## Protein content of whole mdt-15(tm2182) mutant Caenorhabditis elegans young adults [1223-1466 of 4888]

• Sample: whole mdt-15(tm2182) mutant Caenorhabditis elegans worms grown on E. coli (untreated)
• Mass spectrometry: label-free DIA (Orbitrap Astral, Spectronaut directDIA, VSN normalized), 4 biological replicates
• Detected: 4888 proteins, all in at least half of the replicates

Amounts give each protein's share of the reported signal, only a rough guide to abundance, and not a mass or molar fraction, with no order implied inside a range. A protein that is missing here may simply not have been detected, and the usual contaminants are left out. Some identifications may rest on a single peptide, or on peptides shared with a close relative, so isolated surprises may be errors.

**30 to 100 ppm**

| Gene name | Name |
| --- | --- |
| 4D656 | Endoplasmic reticulum transmembrane protein |
| acdh-9 | Acyl CoA DeHydrogenase |
| ain-1 | ALG-1 INteracting protein |
| akap-1 | KH domain-containing protein akap-1 |
| allo-1 | Allophagy receptor allo-1 |
| aos-1 | SUMO-activating enzyme subunit aos-1 |
| apb-1 | AP complex subunit beta |
| arx-1 | Actin-related protein 3 |
| ascc-1 | K Homology domain-containing protein |
| asg-1 | Probable ATP synthase subunit g 1, mitochondrial |
| asp-5 | Peptidase A1 domain-containing protein |
| asp-8 | Peptidase A1 domain-containing protein |
| B0035.3 | Macro domain-containing protein |
| B0393.9 | Insulin/EGF-Receptor L Domain protein |
| bag-1 | BAG family molecular chaperone regulator 1 |
| bub-3 | Mitotic checkpoint protein bub-3 |
| C01B10.6 | EGF-like domain-containing protein |
| C07H6.2 | E3 ubiquitin-protein ligase PPP1R11 |
| C24D10.6 | CHCH domain-containing protein |
| C27B7.9 | INSulin related |
| C29F7.3 | UMP-CMP kinase 1 |
| C33F10.14 | Oxidoreductase HTATIP2 |
| C37C3.2 | Eukaryotic translation initiation factor 5 |
| C39D10.8 | DUF4440 domain-containing protein |
| C44B7.11 | Putative endoplasmic reticulum metallopeptidase 1-B |
| C45G9.5 | Uncharacterized protein C45G9.5 |
| C47B2.2 | Uracil phosphoribosyltransferase homolog |
| C53B7.2 | TIL domain-containing protein |
| cah-3 | Putative carbonic anhydrase 3 |
| ccar-1 | SAP domain-containing protein |
| cdr-4 | CaDmium Responsive |
| CELE_D1022.4 | Dienelactone hydrolase domain-containing protein |
| CELE_F13A7.7 | Ubiquitin-like protease family profile domain-containing protein |
| CELE_F21D5.7 | Signal recognition particle 54 kDa protein |
| CELE_F23B12.4 | ShKT domain-containing protein |
| CELE_F23D12.11 | GLOBIN domain-containing protein |
| CELE_F28H7.3 | Fungal lipase-like domain-containing protein |
| CELE_F40G9.17 | 26S proteasome non-ATPase regulatory subunit 10 |
| CELE_F46C5.9 | WD_REPEATS_REGION domain-containing protein |
| CELE_F49C12.9 | UBA domain-containing protein |
| CELE_F53H4.6 | DNA repair and recombination protein RAD54-like |
| CELE_F57C2.4 | Toxin |
| CELE_M02H5.8 | 30S ribosomal protein S15 |
| CELE_M106.3 | Prostaglandin reductase 2 |
| CELE_M142.5 | AD domain-containing protein |
| CELE_R02F2.9 | Large ribosomal subunit protein mL62 |
| CELE_R148.5 | PID domain-containing protein |
| CELE_R151.1 | Protein kinase domain-containing protein |
| CELE_Y106G6H.14 | Osteoclast-stimulating factor 1 |
| CELE_Y25C1A.13 | Delta(3,5)-Delta(2,4)-dienoyl-CoA isomerase, mitochondrial |
| CELE_Y38E10A.22 | Armadillo-type protein |
| CELE_Y54G11A.7 | Tetratricopeptide repeat protein 38 |
| CELE_Y57G11B.5 | DUF19 domain-containing protein |
| CELE_Y71G12B.10 | hydroxymethylglutaryl-CoA lyase |
| CELE_ZC449.5 | Proteoglycan 4 |
| CELE_ZK1058.9 | Uncharacterized protein |
| CELE_ZK1098.11 | Protein NATD1 |
| cfim-1 | Cleavage and polyadenylation specificity factor subunit 5 |
| cisd-3.2 | Iron-binding zinc finger CDGSH type domain-containing protein |
| cka-1 | Choline/ethanolamine kinase |
| cle-1 | Fibronectin type-III domain-containing protein |
| col-95 | Nematode cuticle collagen N-terminal domain-containing protein |
| coq-3 | Ubiquinone biosynthesis O-methyltransferase, mitochondrial |
| cox-4 | Cytochrome c oxidase subunit 4 |
| cpf-1 | Cleavage stimulation factor 50 kDa subunit |
| cpg-2 | Chondroitin proteoglycan-2 |
| cpi-1 | Cystatin cpi-1 |
| cps-6 | Endonuclease G, mitochondrial |
| cyn-11 | Peptidyl-prolyl cis-trans isomerase 11 |
| dab-1 | PID domain-containing protein |
| dao-3 | Methenyltetrahydrofolate cyclohydrolase |
| ddi-1 | Protein DDI1 homolog 1 |
| ddp-1 | Mitochondrial import inner membrane translocase subunit Tim8 |
| dhs-12 | NAD(P)-binding protein |
| dlg-1 | Disks large homolog 1 |
| dnj-12 | DNaJ domain (Prokaryotic heat shock protein) |
| dohh-1 | Deoxyhypusine hydroxylase |
| dpm-1 | Dolichol-phosphate mannosyltransferase subunit 1 |
| drr-2 | Serine/arginine-rich splicing factor 2 |
| ebp-2 | Calponin homology domain-containing protein |
| eftu-2 | Tr-type G domain-containing protein |
| eif-1 | SUI1 domain-containing protein |
| elc-1 | Elongin-C |
| elo-1 | Long chain fatty acid elongase 1 |
| emb-8 | NADPH--cytochrome P450 reductase |
| emc-2 | ER membrane protein complex subunit 2 |
| emr-1 | Emerin homolog 1 |
| epn-1 | ENTH domain-containing protein |
| erh-1 | Enhancer of rudimentary homolog |
| eri-6 | Enhanced RNAI (RNA interference) |
| exl-1 | Chloride intracellular channel exl-1 |
| F09B12.3 | Putative phospholipase B-like 2 |
| F44B9.8 | Probable replication factor C subunit 5 |
| far-8 | Fatty Acid/Retinol binding protein |
| fubl-1 | K Homology domain-containing protein |
| gfat-1 | glutamine--fructose-6-phosphate transaminase (isomerizing) |
| gldi-1 | NLE domain-containing protein |
| glh-2 | ATP-dependent RNA helicase glh-2 |
| glh-4 | ATP-dependent RNA helicase glh-4 |
| gln-5 | glutamine synthetase |
| glrx-21 | Glutaredoxin domain-containing protein |
| glrx-3 | Glutaredoxin 3 |
| gmps-1 | Probable GMP synthase [glutamine-hydrolyzing] |
| got-2.1 | Aspartate aminotransferase |
| grwd-1 | Glutamate-rich WD repeat-containing protein 1 |
| gst-10 | Glutathione S-transferase P 10 |
| gst-18 | Glutathione S-transferase |
| gst-28 | Glutathione S-Transferase |
| hacd-1 | 3-hydroxyacyl-CoA dehydrogenase |
| hcp-1 | HoloCentric chromosome binding Protein |
| him-1 | Structural maintenance of chromosomes protein 1 |
| him-3 | HORMA domain-containing protein |
| hpo-8 | Very-long-chain (3R)-3-hydroxyacyl-CoA dehydratase hpo-8 |
| hrde-1 | Argonaute protein hrde-1 |
| hrg-7 | Aspartic protease 10 |
| ife-1 | Eukaryotic translation initiation factor 4E-1 |
| inos-1 | inositol-3-phosphate synthase |
| irg-7 | Protein irg-7 |
| istr-1 | IST1 homolog |
| K05C4.2 | Protein jagunal homolog |
| K07C11.7 | UPF0046 protein K07C11.7 |
| K11H3.3 | Putative tricarboxylate transport protein, mitochondrial |
| K12H4.7 | Putative serine protease K12H4.7 |
| kgb-1 | GLH-binding kinase 1 |
| kin-30 | Protein kinase domain-containing protein |
| lbp-4 | Fatty acid-binding protein homolog 4 |
| lec-9 | Galectin |
| lpd-9 | LiPid Depleted |
| mag-1 | Protein mago nashi homolog |
| mcm-5 | DNA replication licensing factor mcm-5 |
| mct-6 | Major facilitator superfamily (MFS) profile domain-containing protein |
| mdt-15 | Mediator of RNA polymerase II transcription subunit 15 |
| mlc-7 | EF-hand domain-containing protein |
| mog-2 | Probable U2 small nuclear ribonucleoprotein A' |
| mppa-1 | Mitochondrial-processing peptidase subunit alpha |
| mppb-1 | Mitochondrial-processing peptidase subunit beta |
| mpst-1 | Putative thiosulfate sulfurtransferase mpst-1 |
| mrpl-1 | 39S ribosomal protein L1, mitochondrial |
| mrpl-44 | Large ribosomal subunit protein mL44 |
| mrps-22 | Mitochondrial Ribosomal Protein, Small |
| mrps-23 | Small ribosomal subunit protein mS23 |
| mrps-26 | Small ribosomal subunit protein mS26 |
| mrps-27 | Ig-like domain-containing protein |
| mrps-5 | Small ribosomal subunit protein uS5m |
| mrps-7 | Small ribosomal subunit protein uS7m |
| nadk-1 | NAD(+) kinase |
| nasp-1 | Protein NASP homolog 1 |
| ncl-1 | B-box type zinc finger protein ncl-1 |
| ndub-8 | NADH dehydrogenase [ubiquinone] 1 beta subcomplex subunit 8, mitochondrial |
| nduf-6 | Probable NADH dehydrogenase [ubiquinone] iron-sulfur protein 6, mitochondrial |
| nfs-1 | cysteine desulfurase |
| nkat-3 | kynurenine--oxoglutarate transaminase |
| nkb-1 | Sodium/potassium-transporting ATPase subunit beta-1 |
| nlp-7 | Neuropeptide-like protein 7 |
| nono-1 | RRM domain-containing protein |
| npp-1 | Nucleoporin Nup54 alpha-helical domain-containing protein |
| npp-19 | Nucleoporin NUP35 |
| npp-25 | Transmembrane protein 33 homolog |
| nra-2 | Nicalin |
| nxf-1 | Nuclear RNA export factor 1 |
| pafo-1 | RNA polymerase II-associated factor 1 homolog |
| pbs-2 | Proteasome subunit beta |
| pcyt-1 | Putative choline-phosphate cytidylyltransferase |
| pdhk-2 | Probable [pyruvate dehydrogenase (acetyl-transferring)] kinase, mitochondrial |
| pfd-2 | Prefoldin subunit 2 |
| pgl-3 | Guanyl-specific ribonuclease pgl-3 |
| pph-4.1 | Serine/threonine-protein phosphatase 4 catalytic subunit 1 |
| ppw-2 | Piwi domain-containing protein |
| ptpn-22 | Protein-tyrosine-phosphatase |
| R12E2.11 | Orotate phosphoribosyltransferase |
| rbm-34 | RRM domain-containing protein |
| repo-1 | Matrin-type domain-containing protein |
| rml-4 | NAD(P)-binding domain-containing protein |
| rml-5 | NAD(P)-binding domain-containing protein |
| rnr-2 | Ribonucleoside-diphosphate reductase small chain |
| rpa-2 | Replication protein A C-terminal domain-containing protein |
| rpl-37A | Large ribosomal subunit protein eL43 |
| rpn-12 | 26S proteasome non-ATPase regulatory subunit 8 |
| rpn-8 | MPN domain-containing protein |
| rps-5 | Small ribosomal subunit protein uS7 |
| rsp-8 | RRM domain-containing protein |
| sahd-1 | Deoxynucleoside triphosphate triphosphohydrolase sahd-1 |
| sams-4 | Probable S-adenosylmethionine synthase 4 |
| sec-23 | Protein transport protein SEC23 |
| sec-24.1 | Protein transport protein Sec24C |
| set-25 | Histone-lysine N-methyltransferase set-25 |
| slc-25a10 | Mitochondrial dicarboxylate carrier |
| sly-1 | Sec1 family domain-containing protein 1 |
| smap-1 | Arf-GAP domain-containing protein |
| smc-3 | Structural maintenance of chromosomes protein 3 |
| snr-2 | Probable small nuclear ribonucleoprotein-associated protein B |
| snx-1 | PX domain-containing protein |
| spd-5 | Spindle-defective protein 5 |
| spt-4 | Transcription elongation factor SPT4 |
| spt-5 | Transcription elongation factor SPT5 |
| srdh-1 | L-serine deaminase |
| srh-30 | Serpentine Receptor, class T |
| srlf-31 | SXP/RAL-2 family protein Ani s 5-like cation-binding domain-containing protein |
| ssp-19/ssp-10 | Sperm-specific class P protein 19 |
| stt-3 | Dolichyl-diphosphooligosaccharide--protein glycosyltransferase subunit stt-3 |
| suox-1 | sulfite oxidase |
| sup-26 | RRM domain-containing protein |
| swsn-6 | Actin-related protein 4 |
| szy-2 | Protein phosphatase inhibitor 2 |
| T27F2.1 | Uncharacterized protein T27F2.1 |
| tac-1 | Transforming acid coiled-coil-containing protein 1 |
| tag-72 | mRNA cap guanine-N(7) methyltransferase |
| tfg-1 | Protein tfg-1 |
| tni-1 | Troponin I 1 |
| tns-1 | Tensin homolog |
| tomm-40 | Mitochondrial import receptor subunit TOM40 homolog |
| ttc-4 | Cns1/TTC4 wheel domain-containing protein |
| tufm-2 | Elongation factor Tu, mitochondrial |
| txl-1 | Thioredoxin-like protein |
| tyms-1 | Thymidylate synthase |
| uba-5 | Ubiquitin-like modifier-activating enzyme 5 |
| ubc-7 | Probable ubiquitin-conjugating enzyme E2 7 |
| ubc-9 | SUMO-conjugating enzyme UBC9 |
| ubxn-3 | UBX domain-containing protein 3 |
| ugt-62 | UDP-glucuronosyltransferase |
| ula-1 | NEDD8-activating enzyme E1 regulatory subunit |
| umps-1 | Uridine 5'-monophosphate synthase |
| unc-115 | Actin-binding lim zn-finger protein limatin involved in axon guidance |
| unc-43 | Calcium/calmodulin-dependent protein kinase type II |
| unc-57 | Endophilin-A homolog |
| unc-85 | Probable histone chaperone asf-1 |
| unc-96 | CRE-UNC-96 protein |
| usp-4 | Ubiquitin carboxyl-terminal hydrolase |
| vha-5 | V-type proton ATPase 116 kDa subunit a 2 |
| vps-60 | Charged multivesicular body protein 5 |
| wdr-5.1 | WD repeat-containing protein wdr-5.1 |
| Y45F10C.4 | UPF0375 protein Y45F10C.4 |
| Y45G12B.3 | L-2-hydroxyglutarate dehydrogenase, mitochondrial |
| Y48B6A.1 | Ribosome biogenesis protein BOP1 homolog |
| Y62E10A.11 | Putative guanine nucleotide exchange factor MSS4 homolog |
| Y92H12BR.3 | Uncharacterized protein Y92H12BR.3 |
| yars-1 | Tyrosine--tRNA ligase |
| ykt-6 | YKT6 (Yeast v-SNARE) homolog |
| ZK1127.4 | Protein BCCIP homolog |
| ZK1320.3 | Uncharacterized protein ZK1320.3 |
| ZK353.9 | PITH domain-containing protein ZK353.9 |
| ZK512.4 | Signal recognition particle 9 kDa protein |
| ZK632.4 | Probable mannose-6-phosphate isomerase |
| ZK673.2 | Probable adenylate kinase isoenzyme ZK673.2 |